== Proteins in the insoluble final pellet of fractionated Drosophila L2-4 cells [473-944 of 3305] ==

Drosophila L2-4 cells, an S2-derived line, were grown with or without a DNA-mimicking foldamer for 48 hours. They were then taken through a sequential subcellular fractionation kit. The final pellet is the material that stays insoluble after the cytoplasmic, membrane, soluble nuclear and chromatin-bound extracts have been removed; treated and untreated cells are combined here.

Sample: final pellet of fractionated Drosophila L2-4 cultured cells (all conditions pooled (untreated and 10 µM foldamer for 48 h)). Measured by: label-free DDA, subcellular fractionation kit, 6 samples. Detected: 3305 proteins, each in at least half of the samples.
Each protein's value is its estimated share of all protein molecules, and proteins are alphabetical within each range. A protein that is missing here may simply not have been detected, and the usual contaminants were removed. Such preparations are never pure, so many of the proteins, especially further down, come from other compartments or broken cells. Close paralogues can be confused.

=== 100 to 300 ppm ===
• 128up Guanylate binding protein 128up [P32234]
• Aatf Protein Aatf [Q9VM95]
• Aats-ile Isoleucyl-tRNA synthetase [Q8MSW0]
• Aats-leu Leucyl-tRNA synthetase [Q9VZ82]
• Acaa HL08109p [Q9VL70]
• Acn Acinus, isoform A [Q9VJ12]
• Agpat3 1-Acylglycerol-3-phosphate O-acyltransferase 3, isoform E [D5AEK7]
• AhcyL1 Adenosylhomocysteinase-like 1 [Q9VZX9]
• alphaCOP Coatomer subunit alpha [Q9W0B8]
• Alsin2 Putative RNA-binding protein Alsin2 [Q9VVI1]
• anon-WO0118547.80 FI21342p1 [Q9VJZ1]
• AnxB11 Annexin B11 [Q9VXG4]
• Aralar Electrogenic aspartate/glutamate antiporter Aralar, mitochondrial [Q9VA73]
• ATP6AP2 ATPase H(+)-transporting accessory protein 2 [Q9VHG4]
• ATPsynCF6 ATP synthase-coupling factor 6, mitochondrial [Q24407]
• aurB Aurora kinase B [Q9VKN7]
• Bap55 Brahma associated protein 55kD [Q7K012]
• BcDNA.LD23634 BcDNA.LD23634 [Q9V3Y5]
• BcDNA:LD24586 Ribosome biogenesis regulatory protein [Q8I937]
• BcDNA:RE63412 E2 ubiquitin-conjugating enzyme [M9PG40]
• bcn92 LYR motif-containing protein 4 homolog [O46098]
• BEAF-32 Boundary element associated factor [Q94513]
• beta'COP Coatomer subunit beta' [O62621]
• betaTub60D Tubulin beta chain [A0A0B4LGH1]
• Bin1 Histone deacetylase complex subunit SAP18 [Q9VEX9]
• blp Mitochondrial import inner membrane translocase subunit Tim16 [Q9VF08]
• Bub3 Bub3, isoform A [Q9VAJ2]
• cactin Splicing factor Cactin [Q9VR99]
• Caf1-180 Chromatin assembly factor 1, p180 subunit [Q9W3D1]
• Caf1-55 Chromatin assembly factor 1 p55 subunit [Q24572]
• Caper Caper, isoform A [Q9VM49]
• cass Apoptosis inhibitor 5 homolog [Q9V431]
• cathD Cathepsin D [Q7K485]
• Cbp80 Nuclear cap-binding protein subunit 1 [Q7K4N3]
• CCT1 T-complex protein 1 subunit alpha [P12613]
• CCT2 CCT-beta [Q9W392]
• CCT3 T-complex protein 1 subunit gamma [P48605]
• CCT4 T-complex protein 1 subunit delta [Q9VK69]
• Cct5 CCT-epsilon [Q7KKI0]
• CD98hc Alpha-glucosidase [Q9VHX9]
• Cdc37 Hsp90 co-chaperone Cdc37 [Q24276]
• ced-6 PTB domain-containing adapter protein ced-6 [Q7JUY7]
• CG11563-RA Nucleolar protein 16 [Q9V9U9]
• CG1307 Probable peptidyl-tRNA hydrolase 2 [O97067]
• CG14230 Probable RNA-binding protein CG14230 [Q9VWD4]
• CG14722 WD repeat-containing protein 55 homolog [Q8T088]
• CG15014 THUMP domain-containing protein 1 homolog [Q9VZD8]
• CG1542 Probable rRNA-processing protein EBP2 homolog [Q9V9Z9]
• CG15684 Oxysterol-binding protein [A0A0B4JDG2]
• CG1677-RA Uncharacterized protein, isoform D [X2JE07]
• CG17528 Serine/threonine-protein kinase CG17528 [Q7PLI7]
• CG17556-RA ER membrane protein complex subunit 2 [Q9VEQ2]
• CG1785 Ribosome biogenesis protein NOP53 [Q9W3C2]
• CG17896 Probable methylmalonate-semialdehyde/malonate-semialdehyde dehydrogenase [acylating], mitochondrial [Q7KW39]
• CG2396 FI03455p [A1Z7K2]
• CG3364 GH17623p [Q7K332]
• CG3961-RD Arachidonate--CoA ligase [E2QCY2]
• CG4972-RA Nicalin [Q9VKZ7]
• CG5645 Protein KRI1 homolog [Q9VTU0]
• CG6693 J domain-containing protein CG6693 [Q9VGR7]
• CG6712 Probable ribosome production factor 1 [Q9VKB4]
• CG6724 Ribosome biogenesis protein WDR12 homolog [Q9VKQ3]
• CG7137 Ribosomal RNA-processing protein 8 [Q7K2B0]
• cg7461 Very long-chain specific acyl-CoA dehydrogenase, mitochondrial [A1ZBJ2]
• CG7639 SAM50-like protein CG7639 [Q9V784]
• CG8414 Polynucleotide 5'-hydroxyl-kinase NOL9 [A1ZA92]
• cg9143 RNA helicase [Q6NQY9]
• CG9286 Protein BCCIP homolog [Q9VFR0]
• Chc Clathrin heavy chain [P29742]
• cher Filamin-A [Q9VEN1]
• Chmp1 Charged multivesicular body protein 1, isoform A [Q95SH2]
• Chro Chromator, isoform A [Q86BS3]
• cindr CIN85 and CD2AP related, isoform C [Q9VA36]
• CK02656 Uncharacterized protein, isoform B [Q9VPJ9]
• Clc Clathrin light chain [Q9VWA1]
• CNPYb Canopy b [Q9VVW7]
• cpa F-actin-capping protein subunit alpha [Q9W2N0]
• cpb F-actin-capping protein subunit beta [P48603]
• Ctps CTP synthase [Q9VUL1]
• Ctr9 Ctr9, isoform A [Q7K0X3]
• CtsL1 Cathepsin L1 [Q95029]
• cype Cyclope, isoform A [Q9VMS1]
• dbe KRR1 small subunit processome component homolog [Q9VPU8]
• deltaCOP Coatomer subunit delta [Q7K7G0]
• Desat1 Desaturase 1, isoform A [Q7K4Y0]
• Dhod Dihydroorotate dehydrogenase (quinone), mitochondrial [P32748]
• Dic1 BcDNA.GH02431 [Q9Y166]
• Dlc90F Dynein light chain Tctex-type [Q94524]
• Dmel\CG1092 RE36666p [Q9VMZ9]
• Dmel\CG11790 GH08893p [Q8SWX6]
• Dmel\CG12301 LD31322p [Q9VUR2]
• Dmel\CG1371 Nodal modulator 3 [A1Z843]
• Dmel\CG14712 LD43047p [Q9VGL0]
• Dmel\CG15019 GEO12024p1 [Q9VZC8]
• Dmel\CG16753 LD46404p [Q9VZV8]
• Dmel\CG18259 FI13061p [Q9VWQ6]
• Dmel\CG1907 Mitochondrial 2-oxoglutarate/malate carrier protein [Q9VAJ9]
• Dmel\CG3226 Calcyclin-binding protein [Q9W3Y3]
• Dmel\CG32708 Activator of basal transcription 1 [Q9W394]
• Dmel\CG3548 Regulatory protein zeste [Q9W140]
• Dmel\CG3732 Zinc finger Ran-binding domain-containing protein 2 [Q9W230]
• Dmel\CG4338 18S rRNA aminocarboxypropyltransferase [Q9VFA0]
• Dmel\CG4806 LD27920p [Q9W124]
• Dmel\CG5516 RE18415p [Q9VF05]
• Dmel\CG5726 RE28271p [Q7JRH5]
• Dmel\CG6805 Uncharacterized protein, isoform B [A0A0B4K7D8]
• Dmel\CG6878 Protein MGR2 homolog [Q9VUM2]
• Dmel\CG7130 GEO11142p1 [Q9VNW0]
• Dmel\CG7519 Uncharacterized protein, isoform B [M9PGB6]
• Dmel\CG8149 LD31448p [Q9VHC8]
• Dmel\CG8289 Uncharacterized protein, isoform B [X2JFW6]
• Dmel\CG8461 rRNA biogenesis protein RRP36 [Q9VFJ1]
• Dmel\CG8778 SD19268p [A1Z934]
• Dmel\CG9915 Uncharacterized protein, isoform B [A8JV07]
• DnaJ-1 DnaJ protein homolog 1 [Q24133]
• dod Putative peptidyl-prolyl cis-trans isomerase dodo [P54353]
• Dpm1 Dolichol-phosphate mannosyltransferase subunit 1 [Q9VIU7]
• E3 Dihydrolipoyl dehydrogenase [Q9VVL7]
• EG:25E8.1 EG:25E8.1 protein [O46067]
• eIF3g1 Eukaryotic translation initiation factor 3 subunit G-1 [Q9W4X7]
• eIF3j Eukaryotic translation initiation factor 3 subunit J [Q7K550]
• Elf Eukaryotic translation release factor 3, isoform C [M9PD08]
• EMC1 ER membrane protein complex subunit 1 [A0A0B4LGV1]
• EMC10 ER membrane protein complex subunit 10 [Q8IPT1]
• EMC4 ER membrane protein complex subunit 4 [Q9VNQ3]
• EMC7 ER membrane protein complex subunit 7 [A1ZA83]
• EMC8-9 ER membrane protein complex subunit 8/9 homolog [Q9W1Y1]
• ens Ensconsin, isoform E [Q8IRC0]
• eRF1 Eukaryotic peptide chain release factor subunit 1 [Q9VPH7]
• ergic53 Ergic53, isoform A [Q9V3A8]
• fl(2)d Pre-mRNA-splicing regulator female-lethal(2)D [Q9Y091]
• fs(1)h Homeotic protein female sterile [P13709]
• Galphas G protein alpha s subunit [P20354]
• GckIII non-specific serine/threonine protein kinase [Q9VEN3]
• GCS2beta Glucosidase 2 subunit beta [Q9VJD1]
• Ge-1 Enhancer of mRNA-decapping protein 4 homolog [Q9VKK1]
• glo AT27789p [Q9VGH5]
• GluProRS Bifunctional glutamate/proline--tRNA ligase [P28668]
• Glys Glycogen [starch] synthase [Q9VFC8]
• Gnf1 Replication factor C subunit 1 [P35600]
• GstT4 GH16740p [Q8MRM0]
• Hel25E ATP-dependent RNA helicase WM6 [Q27268]
• hfp Poly(U)-binding-splicing factor hfp [Q8T6B9]
• holn1 CD2 antigen cytoplasmic tail-binding protein 2 homolog [Q9VKV5]
• Hop Stress-induced-phosphoprotein 1 [Q9VPN5]
• HP1b FI06908p [Q9W396]
• Hrb98DE Heterogeneous nuclear ribonucleoprotein A1 [P07909]
• Hsc70-1 Heat shock 70 kDa protein cognate 1 [P29843]
• hts Protein hu-li tai shao [Q02645]
• Ibf1 Insulator binding factor 1, isoform A [Q9VHG5]
• Idh3b Isocitric dehydrogenase subunit beta [Q9VD58]
• Ifrd1 Interferon-related developmental regulator 1 [Q9VQI5]
• Imp IGF-II mRNA-binding protein, isoform K [Q0KHU2]
• Iswi Chromatin-remodeling complex ATPase chain Iswi [Q24368]
• jagn Protein jagunal [Q7K1V5]
• Jasper JIL-1 anchoring and stabilizing protein, isoform A [Q9VAA9]
• JMJD6 Bifunctional arginine demethylase and lysyl-hydroxylase JMJD6 [Q9VD28]
• Jupiter Microtubule-associated protein Jupiter [Q9I7K0]
• kay Transcription factor kayak, isoforms D/sro [A8MPH9]
• Khc Kinesin heavy chain [P17210]
• Klp10A Kinesin-like protein Klp10A [Q960Z0]
• Klp61F Kinesin-like protein Klp61F [P46863]
• l(1)G0255 Fumarate hydratase [Q8IRQ5]
• l(1)G0334 Pyruvate dehydrogenase E1 component subunit alpha [Q7KVX1]
• l(2)tid DnaJ homolog l(2)tid, mitochondrial [Q27237]
• l(3)07882 Nucleolar protein 14 homolog [Q9VEJ2]
• lark RNA-binding protein lark [Q94901]
• LBR Lamin-B receptor [Q8MLV1]
• lig Protein lingerer [Q86S05]
• LKR Lysine ketoglutarate reductase/saccharopine dehydrogenase, isoform A [Q9VLX0]
• Lnpk Endoplasmic reticulum junction formation protein lunapark [Q7K2N0]
• lolal Longitudinals lacking protein-like [Q7KRI2]
• Lon Lon protease homolog, mitochondrial [Q7KUT2]
• mask Ankyrin repeat and KH domain-containing protein mask [Q9VCA8]
• mbf1 Multiprotein Bridging Factor 1 [Q9XZ03]
• mbm Protein mushroom body miniature [Q9VPM5]
• Mcm3 DNA replication licensing factor Mcm3 [Q9XYU1]
• Mdh2 Malate dehydrogenase [Q9VEB1]
• MED4 Mediator of RNA polymerase II transcription subunit 4 [Q9VS38]
• Mfap1 Microfibrillar-associated protein 1 [Q9W062]
• Mgstl Glutathione transferase [Q8SY19]
• Mgtor Nucleoprotein TPR [A1Z8P9]
• Mic26-27 MICOS complex subunit [Q9VEY5]
• Moca-cyp Moca-cyp, isoform A [Q9VAW1]
• mor Brahma associated protein 155 kDa [Q9VF03]
• MRP Multidrug-Resistance like protein 1, isoform H [Q7KTC4]
• mRpL17 39S ribosomal protein L17, mitochondrial [Q9W0S6]
• mRpL18 Large ribosomal subunit protein uL18m [Q7JVK1]
• mRpL42 Mitochondrial ribosomal protein L42, isoform A [Q7K0A0]
• mRpL43 Mitochondrial ribosomal protein L43 [Q9W1L1]
• mRpL45 Large ribosomal subunit protein mL45 [Q9VCX3]
• mRpL51 Large ribosomal subunit protein mL51 [Q9VLJ9]
• mRpS22 GH07821p [Q9VAY9]
• mRpS34 Mitochondrial ribosomal protein S34 [Q9VV39]
• mRpS4 U3 small nucleolar ribonucleoprotein protein IMP3 [Q7JZ53]
• mRpS6 Small ribosomal subunit protein bS6m [Q9VZD5]
• MSBP LD12946p [Q9VXM4]
• msn Misshapen, isoform A [Q9W002]
• muc Dihydrolipoamide acetyltransferase component of pyruvate dehydrogenase complex [Q9VM14]
• Mybbp1A Myb-binding protein 1A [Q9W5E4]
• Mys45A Protein SDA1 homolog [Q7KKH3]
• Naa40 N-alpha-acetyltransferase 40 [Q9VAI4]
• NAT1 NAT1, isoform D [A1Z968]
• ncd Protein claret segregational [P20480]
• ncm Pre-mRNA-splicing factor CWC22 homolog [Q9VJ87]
• ND-20 Probable NADH dehydrogenase [ubiquinone] iron-sulfur protein 7, mitochondrial [Q9VXK7]
• ND-42 NADH dehydrogenase [ubiquinone] 1 alpha subcomplex subunit 10, mitochondrial [P91929]
• ND-75 NADH-ubiquinone oxidoreductase 75 kDa subunit, mitochondrial [Q94511]
• ND-B14.7 Complex I-B14.7 [Q7JYH3]
• ND-B15 Complex I-B15 [Q6IDF5]
• ND-B16.6 NADH dehydrogenase [ubiquinone] 1 alpha subcomplex subunit 13 [Q9W402]
• ND-B17 Complex I-B17 [Q9V3W2]
• ND-MLRQ GEO09626p1 [Q8SYJ2]
• Nkap NF-kappa-B-activating protein [Q9VB74]
• nmd GH08677p [Q9VL02]
• Nmda1 GH12715p [Q7JR91]
• Noc1 Nucleolar complex protein 1 [Q9VTE6]
• Noc2 Nucleolar complex protein 2 [Q9VIF0]
• nocte LP18708p [Q9W2U7]
• noi Splicing factor 3A subunit 3 [O46106]
• Non1 Nucleolar GTP-binding protein 1 [Q9V411]
• nonA Protein no-on-transient A [Q04047]
• Ns1 Guanine nucleotide-binding protein-like 3 homolog [Q8MT06]
• Ns2 Nucleolar GTP-binding protein 2 [Q7JXU4]
• Nt5b 5' nucleotidase B, isoform E [Q9VWV4]
• NTPase nucleoside diphosphate phosphatase [O76268]
• Nup107 Nuclear pore complex protein Nup107 [Q9V466]
• Nup153 Nuclear pore complex protein Nup153 [Q9VXE6]
• Nup43 Nucleoporin 43kD [Q9VE85]
• Nup54 Probable nucleoporin Nup54 [Q9V6B9]
• Nup62 Nuclear pore glycoprotein p62 [Q7JXF5]
• Nup75 Nuclear pore complex protein Nup75 [A1YK02]
• Nup93-1 Nuclear pore complex protein Nup93-1 [Q9XZ06]
• Opa1 Dynamin-like 120 kDa protein, mitochondrial [A0A0B4LFB8]
• p24-1 P24-related-1, isoform A [Q9VYT6]
• P58IPK LD25575p [Q9VHA8]
• papi Tudor and KH domain-containing protein homolog [Q9VQ91]
• Past1 EH domain containing protein [Q8T6I0]
• PCB Pyruvate carboxylase [Q0E9E2]
• Pex14 Peroxisomal membrane protein PEX14 [Q9VPB8]
• Pgd 6-phosphogluconate dehydrogenase, decarboxylating [P41572]
• PhLP3 Phosducin-like protein 3 [Q9VGV8]
• Pitslre Serine/threonine-protein kinase PITSLRE [Q9VPC0]
• pnut Protein peanut [P40797]
• PolD3 DNA polymerase delta subunit 3 [Q9Y118]
• Pp2A-29B Serine/threonine-protein phosphatase PP2A 65 kDa regulatory subunit [P36179]
• prod Regulatory protein zeste [Q7JNE1]
• Prp39 Pre-mRNA-processing factor 39 [Q7KRW8]
• Prp40 LD24714p [Q9VQK5]
• Prx3 Thioredoxin-dependent peroxide reductase, mitochondrial [Q9VEJ0]
• pzg LD15904p [Q9VP57]
• qkr58E-1 GH05812p [Q9W255]
• Rab35 LD21953p [Q9W5X0]
• Rab5 Ras-related protein Rab5 [Q9V3I2]
• Rap2l Small monomeric GTPase [O96692]
• rb AP-3 complex subunit beta [Q9W4K1]
• REG LD45860p [Q9V3P3]
• rept RuvB-like helicase 2 [Q9V3K3]
• RfC38 Replication factor C 38kD subunit, isoform A [Q9U9Q1]
• RfC4 Replication factor C subunit 2 [P53034]
• RhoGDI Rho GDP-dissociation inhibitor 3 [Q9VW59]
• rin AT27578p [Q9VFT4]
• Rnp4F RNA-binding protein 4F [Q9W4D2]
• Rop Protein ROP [Q07327]
• RPA1 Replication protein A 70 kDa DNA-binding subunit [Q24492]
• RPA2 CG9273 protein [Q9VIH1]
• RpL37A Large ribosomal subunit protein eL43 [Q9VMU4]
• Rpn9 26S proteasome non-ATPase regulatory subunit 13 [Q7KMP8]
• Rpt1 26S proteasome regulatory subunit 7 [Q7KMQ0]
• Rrp40 Exosome complex component RRP40 [Q8IPX7]
• Rs1 RNA helicase [Q7JQN4]
• Rtf1 RNA polymerase-associated protein Rtf1 [Q9W261]
• S6k Ribosomal protein S6 kinase [Q94533]
• Sac1 Phosphatidylinositol-3-phosphatase SAC1 [Q9W0I6]
• Saf-B Scaffold attachment factor B, isoform B [Q8IMV6]
• Sap-r Saposin-related, isoform B [Q8IMH4]
• Sas10 Something about silencing protein 10 [Q9I7W5]
• Sc2 Very-long-chain enoyl-CoA reductase [Q9VZL3]
• SCAR Wiskott-Aldrich syndrome protein family member [Q9VKM2]
• schlank LD18904p [Q9W423]
• Scsalpha1 Succinate--CoA ligase [ADP/GDP-forming] subunit alpha, mitochondrial [Q94522]
• SdhA Succinate dehydrogenase [ubiquinone] flavoprotein subunit, mitochondrial [Q94523]
• SdhC Succinate dehydrogenase cytochrome b560 subunit, mitochondrial [Q9VGS3]
• SelT Thioredoxin reductase-like selenoprotein T homolog CG3887 [Q9VMV6]
• SH3PX1 Sorting nexin [Q9NCC3]
• slik Sterile20-like kinase, isoform F [B7YZQ1]
• SLIRP1 GEO13361p1 [Q0KHQ1]
• SmB Small nuclear ribonucleoprotein-associated protein B [Q05856]
• smid Smallminded protein [P91638]
• snf U1 small nuclear ribonucleoprotein A [P43332]
• Spase12 Signal peptidase complex subunit 1 [Q9VAL0]
• Sply Sphingosine-1-phosphate lyase [Q9V7Y2]
• Spt6 Transcription elongation factor SPT6 [Q9W420]
• Srp14 Signal recognition particle 14 kDa protein [Q9VDL0]
• Srp54 LD29830p [Q9VL71]
• Srp68 Signal recognition particle subunit SRP68 [Q9VSS2]
• Srp72 Signal recognition particle subunit SRP72 [Q9VDK7]
• Srrm234 Serine-arginine repetitive matrix 2/3/4, isoform A [Q7YZ99]
• Surf6 Surfeit locus protein 6 homolog [Q9VDS6]
• swm Zinc finger protein swm [Q9VIV2]
• Syx1A Syntaxin-1A [Q24547]
• Syx7 LD23667p [Q7K0X9]
• Tango9 LP09696p [Q9VGF5]
• Tcp-1eta T-complex protein 1 subunit eta [Q9VHL2]
• TER94 Transitional endoplasmic reticulum ATPase TER94 [Q7KN62]
• TfIIFalpha General transcription factor IIF subunit 1 [Q05913]
• TfIIFbeta General transcription factor IIF subunit 2 [P41900]
• Tina-1 Troponin C-akin-1 protein [Q9W0Y1]
• tlk Tousled-like kinase, isoform I [B7Z120]
• Tom20 LD34461p [Q95RF6]
• Tom70 FI03495p [Q9VKC8]
• Torsin Torsin-like protein [O77277]
• Tpr2 Tetratricopeptide repeat protein 2 [Q9V3W1]
• tral GH08269p [Q9VTZ0]
• Trap1 Heat shock protein 75 kDa, mitochondrial [A1Z6L9]
• TSG101 Tumor suppressor protein 101 [Q9VVA7]
• Tsr1 Pre-rRNA-processing protein TSR1 homolog [Q9VP47]
• tsu RNA-binding protein 8A [Q9V535]
• ttm50 Mitochondrial import inner membrane translocase subunit TIM50-C [Q9W4V8]
• U2af38 Splicing factor U2af 38 kDa subunit [Q94535]
• U3-55K LD17611p [Q8MSW9]
• UQCR-14 Cytochrome b-c1 complex subunit 7 [Q9VXI6]
• Vha44 V-type proton ATPase subunit C [Q9V7N5]
• VhaAC39-1 V-type proton ATPase subunit d 1 [Q9W4P5]
• VhaAC45 V-type proton ATPase subunit S1 [Q7JR49]
• Vps2 RH72336p [Q9VBI3]
• wal Electron transfer flavoprotein subunit alpha [Q7KN94]
• wcd U3 small nucleolar RNA-associated protein 18 homolog [Q9V7P1]
• XNP Transcriptional regulator ATRX homolog [Q9GQN5]
• Ykt6 LD34211p [Q9W3M8]
• yps LD37574p [Q95RE4]
• Ythdc1 YTH domain-containing protein 1 [Q9VZQ1]
• ZAP3 ZAP3, isoform C [Q9W2Y5]
• zetaCOP NADH-cytochrome b5 reductase [Q9I7R1]

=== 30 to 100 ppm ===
• Aats-asp Aspartate--tRNA ligase, cytoplasmic [Q7K0E6]
• abs ATP-dependent RNA helicase abstrakt [Q9V3C0]
• Acon Aconitate hydratase, mitochondrial [Q9VIE8]
• Adf1 Transcription factor Adf-1 [P05552]
• Ak2 Adenylate kinase 2 [Q9U915]
• anon-37B-2 Calcium load-activated calcium channel [Q9VJ11]
• anon-WO0153538.36 Acetyl-CoA deacylase [Q9VAC1]
• AP-2alpha AP-2 complex subunit alpha [P91926]
• Atu Another transcription unit protein [Q94546]
• BcDNA.GH04978 PRP4 pre-mRNA-processing factor 4 homolog [X2JG22]
• BCL7-like BCL7-like [O76857]
• betaCOP Coatomer subunit beta [P45437]
• bl Heterogeneous nuclear ribonucleoprotein K, isoform A [A1ZBW1]
• borr Borealin [Q9VLD6]
• caz RNA-binding protein cabeza [Q27294]
• Cbp20 Nuclear cap-binding protein subunit 2 [Q9V3L6]
• Cdc5 Cell division cycle 5, isoform A [Q9W0R0]
• Cdk12 Cyclin-dependent kinase 12 [Q9VP22]
• CG10341 H/ACA ribonucleoprotein complex non-core subunit NAF1 [Q9VJ62]
• CG11007 Thioredoxin-related transmembrane protein 2 homolog [Q7JW12]
• cg1316 RE70333p [Q9VZE4]
• CG13601 Putative OPA3-like protein CG13603 [Q9VCG3]
• CG2691 RRP12-like protein [Q9VYA7]
• CG30291 CDK5RAP3 protein homolog [Q95SK3]
• CG4364 Pescadillo homolog [Q9VL96]
• CG5532 Transmembrane protein 14 homolog [Q9W1K0]
• CG5969 Vacuolar ATPase assembly integral membrane protein VMA21 homolog [Q9VPE4]
• CG6479-RB Uncharacterized protein, isoform C [M9PFY2]
• CG7483 Eukaryotic initiation factor 4A-III [Q9VHS8]
• CG8611 Probable ATP-dependent RNA helicase CG8611 [Q86B47]
• CG9231 UPF0389 protein CG9231 [Q9VW12]
• Cpr NADPH--cytochrome P450 reductase [Q27597]
• CrebB Cyclic AMP response element-binding protein B [Q9VWW0]
• Cyp6a20 Probable cytochrome P450 6a20 [Q9V773]
• Dmel\CG11030 FI04466p [Q9VMM7]
• Dmel\CG11920 FI08810p [Q9VBY2]
• Dmel\CG33523 LP10490p [Q9VRR4]
• Dmel\CG34163 Uncharacterized protein, isoform B [M9PDA5]
• Dmel\CG3594 FI01540p [Q9W108]
• Dmel\CG5510 RE50040p [Q9VCC2]
• Dmel\CG5787 LD23647p [Q9VK59]
• Dmel\CG7523 Transmembrane protein 192 [Q9VEH2]
• Dmel\CG7556 GH07340p [Q9VWL4]
• Dmel\CG7878 RNA helicase [Q7K4L8]
• Dmel\CG8578 LD07988p [Q9VXN3]
• Dmel\CG8675 CG8675-PA [Q9VX62]
• Dmel\CG9775 RE74585p [Q9VN39]
• DmRH27 RNA helicase [Q9VTC1]
• Dpck Dephospho-CoA kinase [Q9VI57]
• DppIII Dipeptidyl peptidase 3 [Q9VHR8]
• Egm Complex I assembly factor Egm, mitochondrial [Q5U117]
• eIF2B-epsilon eIF-2B GDP-GTP exchange factor subunit epsilon [Q9W541]
• EMC3 ER membrane protein complex subunit 3 [Q9VKR0]
• Etl1 SWI/SNF-related matrix-associated actin-dependent regulator of chromatin subfamily A containing DEAD/H box 1 homolog [Q9VL72]
• FBgn CG6094 protein [Q9VKU3]
• FeCh Ferrochelatase, mitochondrial [Q9V9S8]
• Fis1 Mitochondrial fission 1 protein [B7YZT2]
• geminin Geminin [Q7JX41]
• Got2 Aspartate aminotransferase [Q9VQ61]
• Ibf2 Insulator binding factor 2 [Q9VHG6]
• Karybeta3 FI07923p [Q9VN44]
• l(1)G0004 RNA-binding protein pno1 [Q9VR89]
• l(2)34Fd Nucleolar protein 10 [Q9V3P2]
• l(2)k09848 LD47540p [Q7K4B2]
• LD24471 LD24471p [O77477]
• M1BP LD30467p [Q9VHM3]
• Map205 205 kDa microtubule-associated protein [P23226]
• mdlc CG4973 protein [Q9VDP8]
• MEP-1 MEP-1, isoform A [Q0E8J0]
• mof Histone acetyltransferase MOF [O02193]
• Mpv17 Mitochondrial inner membrane protein Mpv17 [Q9V492]
• mRpL12 GM03767p [Q9VSR5]
• mRpL20 Large ribosomal subunit protein bL20m [Q9VU36]
• mRpL23 Large ribosomal subunit protein uL23m [Q9W021]
• mRpL24 Large ribosomal subunit protein uL24m [Q9VMY1]
• mRpL30 39S ribosomal protein L30, mitochondrial [Q9W4I3]
• mRpL37 Large ribosomal subunit protein mL37 [Q9VGW9]
• mRpL38 Mitochondrial ribosomal protein L38 [Q9VY48]
• mRpL39 Large ribosomal subunit protein mL39 [Q9VUJ0]
• mRpS10 Small ribosomal subunit protein uS10m [Q9VFB2]
• mRpS17 GEO07594p1 [Q9W199]
• mRpS25 Small ribosomal subunit protein mS25 [Q9VY28]
• Msh6 Probable DNA mismatch repair protein Msh6 [Q9VUM0]
• Mtch LD43650p [Q9V3Y4]
• ND-24 NADH dehydrogenase (Ubiquinone) 24 kDa subunit, isoform A [Q9VX36]
• Nfs1 Cysteine desulfurase, mitochondrial [Q9VKD3]
• Nnp-1 Ribosomal RNA processing protein 1 homolog [Q9VJZ7]
• Not3 CCR4-NOT transcription complex subunit 3, isoform A [Q7K126]
• Ns3 Large subunit GTPase 1 homolog [Q9W590]
• Ns4 Guanine nucleotide-binding protein-like 1 [Q9VIJ9]
• Nup58 Nuclear pore complex protein Nup58 [Q9VDV3]
• Ostm1 GH26007p [Q95SH7]
• OstStt3 Dolichyl-diphosphooligosaccharide--protein glycotransferase [Q9XZ53]
• Pabp2 Polyadenylate-binding protein 2 [Q7KNF2]
• pelo Protein pelota [P48612]
• PH4alphaEFB Procollagen-proline 4-dioxygenase [Q9VA69]
• Pi3K92E PI-3 kinase [P91634]
• PIG-S Phosphatidylinositol glycan anchor biosynthesis class S [Q9VC10]
• Prosalpha1 Proteasome subunit alpha type-6 [Q9XZJ4]
• Prosalpha2 Proteasome subunit alpha type-2 [P40301]
• Prx4 thioredoxin-dependent peroxiredoxin [Q9V3Q4]
• Ptcd3 Small ribosomal subunit protein mS39 [A1Z9A8]
• Pvr PDGF-and VEGF-receptor related, isoform O [M9PCJ1]
• Ras64B Ras-like protein 2 [P04388]
• roh Reduction of Rh1, isoform A [Q0E8X7]
• row Relative of woc, isoform C [A0A0B4KER0]
• Rpb5 RPB5 homolog [Q7JZF5]
• Rpn10 26S proteasome non-ATPase regulatory subunit 4 [P55035]
• Rpt2 26S proteasome regulatory subunit 4 [P48601]
• Rpt4 Regulatory particle triple-A ATPase 4 [Q9W414]
• Rpt5 26S proteasome regulatory complex subunit p50 [Q9V3V6]
• Rpt6 26S proteasome regulatory subunit 8 [O18413]
• Rrp1 Recombination repair protein 1 [P27864]
• Rsf1 RNA-binding protein Rsf1 [Q24491]
• SdhB Succinate dehydrogenase [ubiquinone] iron-sulfur subunit, mitochondrial [P21914]
• Sf3b2 LD45152p [Q9VQK7]
• Sgt LD24721p [Q9VJD4]
• sli Protein slit [P24014]
• snama Something that sticks like glue, isoform A [Q9XZ21]
• sno Protein strawberry notch [A8JUV0]
• snRNP-U1-70K U1 small nuclear ribonucleoprotein 70 kDa [P17133]
• spoon GM14014p [Q9W4C4]
• Sps1 Inactive selenide, water dikinase-like protein [O18373]
• SRPK SR protein kinase, isoform A [Q0E965]
• Tango1 Transport and Golgi organization protein 1 [Q9VMA7]
• Tim17b Translocase of the inner mitochondrial membrane 17b, isoform A [Q7PLT4]
• Tsp42Ed Tetraspanin [Q7JWV7]
• ttk Protein tramtrack, beta isoform [P17789]
• Uba1 Ubiquitin-activating enzyme E1 [Q8T0L3]
• Uba5 Ubiquitin-like modifier-activating enzyme 5 [Q9VYY3]
• Ufl1 E3 UFM1-protein ligase 1 homolog [Q9VI55]
• Ugt317A1 RE07815p [Q9W228]
• Usp14 Ubiquitin carboxyl-terminal hydrolase [Q9VKZ8]
• Vha100-2 V-type proton ATPase subunit a [Q9VE75]
• vnc N-terminal amino-acid N(alpha)-acetyltransferase NatA [Q9VT75]
• woc Without children, isoform D [A0A0B4KI43]
• YME1L ATP-dependent zinc metalloprotease YME1L [F3YDF1]
• zf30C LD23102p [Q9VL91]